Title: Dusp29, Dual specificity phosphatase 29, Mus musculus [Q8BK84]

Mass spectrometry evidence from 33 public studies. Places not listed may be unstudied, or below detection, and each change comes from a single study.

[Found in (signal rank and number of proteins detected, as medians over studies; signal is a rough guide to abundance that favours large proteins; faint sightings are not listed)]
- rectus femoris muscle	no. 380 of 2700 (1 study)
- muscle	no. 750 of 3500 (1 study)
- gastrocnemius muscle	no. 920 of 3100 (6 studies, 570 to 1000)
- tibialis anterior muscle	no. 820 of 2000 (3 studies, 720 to 1000)
- skeletal muscle	no. 1200 of 3500 (14 studies, middle half 1000 to 1400)
- quadriceps muscle	no. 1100 of 3100 (3 studies, 640 to 1700)
- muscle-tendon junction	no. 1200 of 3400 (1 study)
- soleus muscle	no. 1500 of 4800 (5 studies, 580 to 2300)
- triceps brachii muscle	no. 1300 of 2000 (1 study)
- diaphragm	no. 2800 of 6100 (1 study)

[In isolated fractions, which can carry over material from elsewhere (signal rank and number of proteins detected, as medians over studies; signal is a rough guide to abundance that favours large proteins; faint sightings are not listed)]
- skeletal muscle, soluble fraction	no. 600 of 3100 (1 study)

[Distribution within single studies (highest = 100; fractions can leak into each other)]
- skeletal muscle 100, bone marrow 4

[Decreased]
- voluntary wheel running vs sedentary, male mice at ZT4, in biceps femoris muscle of young mice: 1.5× (n=3)
- round spermatids vs late diplotene spermatocytes, in sorted male germ cells from mouse testis: 1.9× (n=3)

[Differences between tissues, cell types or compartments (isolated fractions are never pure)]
- tendon vs central muscle, in soleus muscle of mice, dissected into parts: 2.2× lower (n=4)
- tendon vs muscle-tendon junction, in soleus muscle of mice, dissected into parts: 3.3× lower (n=4)